MSMEG_1392, Alcohol dehydrogenase, class IV in Mycolicibacterium smegmatis

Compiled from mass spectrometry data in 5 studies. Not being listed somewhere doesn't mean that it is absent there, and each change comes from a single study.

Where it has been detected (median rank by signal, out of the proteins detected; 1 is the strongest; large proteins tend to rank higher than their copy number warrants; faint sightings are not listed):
  cultured cells [rank 170 of 3600 (5 studies, 76 to 870)]

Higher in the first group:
  altRP complement vs ΔaltRP mutant, both zinc-limited, in Mycolicibacterium smegmatis mc2155 altRP deletion mutant complemented with altRP in trans cultures vs Mycolicibacterium smegmatis mc2155 altRP operon deletion mutant cultures: 7.1× (n=3)
  riboflavin supplementation vs none, in Mycolicibacterium smegmatis wild-type cells grown to mid-log phase in 7H9 medium: 2× (n=3)

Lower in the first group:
  ΔaltRP mutant vs wild type, both zinc-limited, in Mycolicibacterium smegmatis mc2155 altRP operon deletion mutant cultures vs Mycolicibacterium smegmatis mc2155 wild-type cultures: 5.4× (n=3)